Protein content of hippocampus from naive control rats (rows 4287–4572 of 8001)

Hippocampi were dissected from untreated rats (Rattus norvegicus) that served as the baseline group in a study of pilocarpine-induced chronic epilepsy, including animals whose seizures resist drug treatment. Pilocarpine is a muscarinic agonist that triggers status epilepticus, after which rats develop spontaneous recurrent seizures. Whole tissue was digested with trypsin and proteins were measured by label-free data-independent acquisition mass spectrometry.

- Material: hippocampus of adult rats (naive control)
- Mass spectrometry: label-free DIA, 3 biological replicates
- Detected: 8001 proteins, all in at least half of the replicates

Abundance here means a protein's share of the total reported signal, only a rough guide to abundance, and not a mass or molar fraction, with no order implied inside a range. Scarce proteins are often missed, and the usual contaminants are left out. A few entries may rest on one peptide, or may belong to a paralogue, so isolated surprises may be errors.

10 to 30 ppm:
- Kynurenine/alpha-aminoadipate aminotransferase, mitochondrial (Aadat)
- Alpha- and gamma-adaptin-binding protein p34 (Aagab)
- (Lyso)-N-acylphosphatidylethanolamine lipase (Abhd4)
- Ankyrin repeat- and BTB/POZ domain-containing protein 3 (Abtb3)
- Pituitary adenylate cyclase-activating polypeptide (Adcyap1)
- ArfGAP with FG repeats 2 (Agfg2)
- Angiotensinogen (Agt)
- Jouberin (Ahi1)
- Allograft inflammatory factor 1 (Aif1)
- Aldehyde dehydrogenase 1A1 (Aldh1a1)
- Amphoterin-induced protein 1 (Amigo1)
- Archaemetzincin-2 (Amz2)
- Anaphase-promoting complex subunit 1 (Anapc1)
- Mineralization regulator ANKH (Ankh)
- Ankyrin repeat domain-containing protein 46 (Ankrd46)
- Aminopeptidase N (Anpep)
- Annexin A1 (Anxa1)
- Adenomatous polyposis coli protein (Apc)
- Arf-GAP with Rho-GAP domain, ANK repeat and PH domain-containing protein 2 (Arap2)
- Activity-regulated cytoskeleton-associated protein (Arc)
- Rho guanine nucleotide exchange factor 12 (Arhgef12)
- ADP-ribosylation factor-like protein 2-binding protein (Arl2bp)
- ADP-ribosylation factor-like protein 5A (Arl5a)
- Actin-related protein 2/3 complex subunit 1B (Arpc1b)
- Splicing regulator ARVCF (Arvcf)
- Aspartate beta-hydroxylase domain-containing protein 2 (Asphd2)
- Astrotactin-2 (Astn2)
- B-cell receptor-associated protein (Bcap29)
- Bcl-2-like protein 2 (Bcl2l2)
- BET1-like protein (Bet1l)
- Lys-63-specific deubiquitinase BRCC36 (Brcc3)
- BMP/retinoic acid-inducible neural-specific protein 2 (Brinp2)
- Seipin (Bscl2)
- Similar to chromosome 1 open reading frame 50 (Predicted), isoform CRA_a (C5h1orf50)
- Voltage-dependent L-type calcium channel subunit alpha (Cacna1c)
- Calcium-binding and coiled-coil domain-containing protein 1 (Calcoco1)
- Macrophage-capping protein (Capg)
- Calpain-7 (Capn7)
- Opposite strand transcription unit to Stag3 (Castor2)
- CCM2 scaffold protein (Ccm2)
- Cyclin Y-like 1 (Ccnyl1)
- ADP-ribosyl cyclase/cyclic ADP-ribose hydrolase 1 (Cd38)
- CD44 antigen (Cd44)
- Cadherin-10 (Cdh10)
- Cadherin-8 (Cdh8)
- Cyclin-dependent kinase 11B (Cdk11b)
- Cyclin-dependent kinase 5 activator 1 (Cdk5r1)
- Carbohydrate sulfotransferase 1 (Chst1)
- Cytosolic iron-sulfur assembly component 2B (Ciao2b)
- Claudin (Cldn10)
- Calsyntenin-3 (Clstn3)
- Citramalyl-CoA lyase, mitochondrial (Clybl)
- Metal transporter (Cnnm1)
- CCR4-NOT transcription complex subunit 10 (Cnot10)
- CCR4-NOT transcription complex subunit 11 (Cnot11)
- CCR4-NOT transcription complex subunit 9 (Cnot9)
- Contactin-5 (Cntn5)
- Contactin-associated protein like 5-3 (Cntnap5c)
- Collagen type VI alpha 1 chain (Col6a1)
- COMM domain containing 4 (Commd4)
- Protein cereblon (Crbn)
- D-ribitol-5-phosphate cytidylyltransferase (Crppa)
- Cleavage stimulation factor subunit 2 (Cstf2)
- C-terminal-binding protein 2 (Ctbp2)
- Fractalkine (Cx3cl1)
- CXXC-type zinc finger protein 5 (Cxxc5)
- Cytochrome P450 2D4 (Cyp2d4)
- Dishevelled-binding antagonist of beta-catenin 3 (Dact3)
- DDB1- and CUL4-associated factor 8 (Dcaf8)
- Dendrin (Ddn)
- Diacylglycerol kinase theta (Dgkq)
- RNA helicase (Dhx57)
- Protein dispatched homolog 2 (Disp2)
- DnaJ homolog subfamily B member 14 (Dnajb14)
- Dynein light chain (Dnal4)
- E3 ubiquitin-protein ligase (Dtx3)
- Segment polarity protein dishevelled homolog DVL-1 (Dvl1)
- Ephrin-B1 (Efnb1)
- Egl nine homolog 1 (Egln1)
- Eukaryotic translation initiation factor 2 subunit 3, Y-linked (Eif2s3y)
- Eukaryotic translation initiation factor 3, subunit M (Eif3m)
- Protein 4.1 (Epb41)
- receptor protein-tyrosine kinase (Ephb2)
- Epidermal growth factor receptor substrate 15 (Eps15)
- Extended synaptotagmin-1 (Esyt1)
- Ecotropic viral integration site 5-like (Evi5l)
- Family with sequence similarity 117, member B (Fam117b)
- Family with sequence similarity 171, member B (Fam171b)
- Family with sequence similarity 219, member A (Fam219a)
- F-box and leucine-rich repeat protein 18 like 1 (Fbxl18l1)
- F-box/LRR-repeat protein 4 (Fbxl4)
- Adrenodoxin, mitochondrial (Fdx1)
- Tyrosine-protein kinase Fer (Fer)
- FERRY endosomal RAB5 effector complex subunit 3 (Ferry3)
- Fibrinogen gamma chain (Fgg)
- FLII, actin remodeling protein (Flii)
- Leucine-rich repeat transmembrane protein FLRT2 (Flrt2)
- Protein farnesyltransferase subunit beta (Fntb)
- Focadhesin (Focad)
- Gamma-aminobutyric acid receptor subunit alpha-4 (Gabra4)
- UDP-glucose 4-epimerase (Gale)
- Polypeptide N-acetylgalactosaminyltransferase (Galnt17)
- Polypeptide N-acetylgalactosaminyltransferase (Galnt2)
- GATA zinc finger domain containing 2B (Gatad2b)
- Glycine amidinotransferase, mitochondrial (Gatm)
- Non-lysosomal glucosylceramidase (Gba2)
- FAD-linked sulfhydryl oxidase ALR (Gfer)
- Glutamine--fructose-6-phosphate aminotransferase [isomerizing] 1 (Gfpt1)
- Glcci1
- GMP reductase (Gmpr2)
- Golgin subfamily A member 2 (Golga2)
- G-protein signaling modulator 2 (Gpsm2)
- GRAM domain containing 1B (Gramd1b)
- G protein-coupled receptor kinase 6 (Grk6)
- H1.2 linker histone, cluster member (H1f2)
- Histone H2A (H2ac21)
- HEAT repeat-containing protein 5B (Heatr5b)
- Estradiol 17-beta-dehydrogenase 11 (Hsd17b11)
- Heat shock protein beta-1 (Hspb1)
- 17S U2 SnRNP complex component HTATSF1 (Htatsf1)
- Importin 11 (Predicted), isoform CRA_a (Ipo11_predicted)
- Ubiquitin-like protein ISG15 (Isg15)
- Influenza virus NS1A binding protein (Predicted), isoform CRA_b (Ivns1abp)
- E3 ubiquitin-protein ligase KCMF1 (Kcmf1)
- Potassium voltage-gated channel subfamily B member 2 (Kcnb2)
- A-type potassium channel modulatory protein KCNIP2 (Kcnip2)
- BTB/POZ domain-containing adapter for CUL3-mediated RhoA degradation protein 3 (Kctd10)
- Kelch domain containing 4 (Klhdc4)
- Kelch-like 26 (Drosophila) (Predicted), isoform CRA_d (Klhl26)
- Laminin subunit alpha-5 (Lama5)
- Laminin subunit beta-1 (Lamb1)
- LanC-like protein 3 (Lancl3)
- La ribonucleoprotein domain family, member 6 (Predicted) (Larp6)
- LIM domain binding 3 (Ldb3)
- Galectin-3 (Lgals3)
- LIM and senescent cell antigen-like-containing domain protein (Lims1)
- Lipopolysaccharide-induced tumor necrosis factor-alpha factor homolog (Litaf)
- RCG37902 (Lrrc8b)
- E3 ubiquitin-protein ligase LRSAM1 (Lrsam1)
- E3 ubiquitin-protein ligase listerin (Ltn1)
- Tyrosine-protein kinase Lyn (Lyn)
- Mitogen-activated protein kinase kinase kinase kinase (Map4k2)
- Myocyte-specific enhancer factor 2D (Mef2d)
- Methyltransferase-like protein 25B (Mettl25b)
- Mitofusin-1 (Mfn1)
- Lysosomal dipeptide transporter MFSD1 (Mfsd1)
- MIA SH3 domain ER export factor 2 (Mia2)
- Ubiquitin carboxyl-terminal hydrolase MINDY (Mindy4)
- E3 ubiquitin-protein ligase makorin-2 (Mkrn2)
- Modulator of apoptosis 1 (Moap1)
- Multiple PDZ domain protein (Mpdz)
- Large ribosomal subunit protein bL21m (Mrpl21)
- Large ribosomal subunit protein uL4m (Mrpl4)
- Large ribosomal subunit protein mL43 (Mrpl43)
- Small ribosomal subunit protein mS33 (Mrps33)
- RNA-binding protein Musashi homolog 2 (Msi2)
- Myotubularin (Mtm1)
- phosphatidylinositol-3,5-bisphosphate 3-phosphatase (Mtmr4)
- Mitochondrial ubiquitin ligase activator of NFKB 1 (Mul1)
- Mevalonate kinase (Mvk)
- Unconventional myosin-Ie (Myo1e)
- N-terminal amino-acid N(alpha)-acetyltransferase NatA (Naa10)
- N-alpha-acetyltransferase 50 (Naa50)
- N-acetyltransferase 8F1 (Nat8f1)
- Nuclear cap-binding protein subunit 1 (Ncbp1)
- Ribosome quality control complex subunit NEMF (Nemf)
- Netrin G1 (Ntng1)
- Oligophrenin-1 (Ophn1)
- ubiquitinyl hydrolase 1 (Otud7a)
- RCG23545, isoform CRA_c (Oxa1l)
- Endoplasmic reticulum protein SC65 (P3h4)
- ES1 protein homolog, mitochondrial (P56571)
- RNA polymerase II-associated factor 1 homolog (Paf1)
- Bifunctional 3'-phosphoadenosine 5'-phosphosulfate synthase 1 (Papss1)
- Poly [ADP-ribose] polymerase 1 (Parp1)
- Neuroendocrine convertase 2 (Pcsk2)
- 3',5'-cyclic-AMP phosphodiesterase 4A (Pde4a)
- Protein pelota homolog (Pelo)
- Proline-, glutamic acid- and leucine-rich protein 1 (Pelp1)
- Lysine-specific demethylase PHF2 (Phf2)
- Phosphorylase b kinase regulatory subunit alpha, skeletal muscle isoform (Phka1)
- Phosphatidylinositol 3-kinase regulatory subunit alpha (Pik3r1)
- 1-phosphatidylinositol 4,5-bisphosphate phosphodiesterase beta-3 (Plcb3)
- Calcium/calmodulin-dependent protein kinase type 1B (Pnck)
- RCG52129 (Pnma2)
- Pancreatic progenitor cell differentiation and proliferation factor (Ppdpf)
- Protein phosphatase 1 regulatory subunit 14B (Ppp1r14b)
- Protein phosphatase 1, regulatory subunit 3F (Ppp1r3f)
- RCG63346 (Ppp1r3g)
- Protein phosphatase (Pptc7)
- Pre-mRNA-processing factor 6 (Prpf6)
- Peripherin (Prph)
- LOC680177 protein (Prr22)
- Protein PRRC1 (Prrc1)
- Protein PRRC2A (Prrc2a)
- protein-tyrosine-phosphatase (Ptprt)
- protein-tyrosine-phosphatase (Ptpru)
- Pumilio homolog 1 (Pum1)
- Queuosine 5'-phosphate N-glycosylase/hydrolase (Qng1)
- R3H domain containing 2 (R3hdm2)
- Ras-related protein Rab-13 (Rab13)
- RAB22A, member RAS oncogene family (Predicted), isoform CRA_b (Rab22a)
- Ras-related protein Rab-9A (Rab9a)
- Prenylated Rab acceptor protein 1 (Rabac1)
- RAB GTPase activating protein 1-like (Rabgap1l)
- RAB guanine nucleotide exchange factor 1 (Rabgef1)
- Rap guanine nucleotide exchange factor 1 (Rapgef1)
- Ribokinase (Rbks)
- Zinc finger, FYVE domain containing 20 (Predicted) (Rbsn)
- RCG55306 (rCG_55306)
- RCG63187 (rCG_63187)
- Regulator of G-protein signaling 19 (Rgs19)
- Rhomboid domain containing 2 (Rhbdd2)
- RAD50-interacting protein 1 (Rint1)
- Rp2
- Replication protein A 32 kDa subunit (Rpa2)
- Ribosomal protein S6 kinase (Rps6ka3)
- MHC class I RT1.E (rt1-E)
- RUS family member 1 (Rusf1)
- Protein S100-A8 (S100a8)
- Sarcosine dehydrogenase, mitochondrial (Sardh)
- Androgen-binding protein (Scgb2b2)
- Syndecan-2 (Sdc2)
- SEC61 translocon subunit alpha 2 (Sec61a2)
- Serine incorporator 5 (Serinc5)
- Serine protease inhibitor A3L (Serpina3l)
- Small G protein signaling modulator 2 (Sgsm2)
- Transmembrane protein 58 (Predicted) (Shisa4)
- Solute carrier family 12, member 6 (Slc12a6)
- Mitochondrial thiamine pyrophosphate carrier (Slc25a19)
- Solute carrier family 35, member E3 (Slc35e3)
- Sodium/hydrogen exchanger (Slc9a7)
- Solute carrier organic anion transporter family member 1C1 (Slco1c1)
- Structural maintenance of chromosomes protein 1A (Smc1a)
- Sorting nexin 25 (Snx25)
- Son of sevenless homolog 1 (Drosophila) (Sos1)
- Sperm-associated antigen 7 (Spag7)
- SPARC (Sparc)
- A-kinase anchor protein SPHKAP (Sphkap)
- Spindlin-1 (Spin1)
- Spindlin interactor and repressor of chromatin binding (Spindoc)
- SPARC/osteonectin, cwcv and kazal like domains proteoglycan 2 (Spock2)
- Sprouty protein with EVH-1 domain 1, related sequence (Spred1)
- Serine palmitoyltransferase 1 (Sptlc1)
- Splicing regulatory glutamic acid and lysine rich protein 1 (Srek1)
- Metalloreductase STEAP3 (Steap3)
- Syntaxin-4 (Stx4)
- Syntaxin-5 (Stx5)
- FACT complex subunit (Supt16h)
- Transcription elongation factor SPT5 (Supt5h)
- Synaptojanin-2 (Synj2)
- General receptor for phosphoinositides 1-associated scaffold protein (Tamalin)
- Tax1-binding protein 1 homolog (Tax1bp1)
- TBC1 domain family member 9B (Tbc1d9b)
- T-box brain transcription factor 1 (Tbr1)
- Testis expressed gene 264 homolog (Mouse), isoform CRA_a (Tex264)
- Transforming growth factor-beta-induced protein ig-h3 (Tgfbi)
- Delta(14)-sterol reductase TM7SF2 (Tm7sf2)
- DNA topoisomerase (Top3b)
- RCG21156 (Triap1)
- tRNA methyltransferase 10 homolog C (Trmt10c)
- CCA tRNA nucleotidyltransferase 1, mitochondrial (Trnt1)
- Translin-associated protein X (Tsnax)
- Tetraspanin (Tspan8)
- Thioredoxin, mitochondrial (Txn2)
- Tyrosine-protein kinase receptor TYRO3 (Tyro3)
- Ubiquitin-associated domain-containing protein 1 (Ubac1)
- Ubiquitin-conjugating enzyme E2 G1 (Ube2g1)
- Ubiquilin-4 (Ubqln4)
- Nucleolar transcription factor 1 (Ubtf)
- UPF2, regulator of nonsense mediated mRNA decay (Upf2)
- Uqcc1
- Ubiquitin carboxyl-terminal hydrolase (Usp13)
- Ubiquitin carboxyl-terminal hydrolase 8 (Usp8)
- von Willebrand factor A domain-containing protein 1 (Vwa1)
- WASH complex subunit 2 (Washc2)
- WW domain-binding protein 11 (Wbp11)
- WD repeat domain 20 (Wdr20)
- WD repeat domain phosphoinositide-interacting protein 4 (Wdr45)
- WD repeat-containing protein 91 (Wdr91)
- Exportin-T (Xpot)
- Protein YIF1B (Yif1b)
- Zinc finger, matrin-like (Predicted), isoform CRA_a (Zfml_predicted)
- Zinc finger FYVE-type containing 19 (Zfyve19)
- Zinc fingers and homeoboxes protein 1 (Zhx1)
- Zyg-11 family member B, cell cycle regulator (Zyg11b)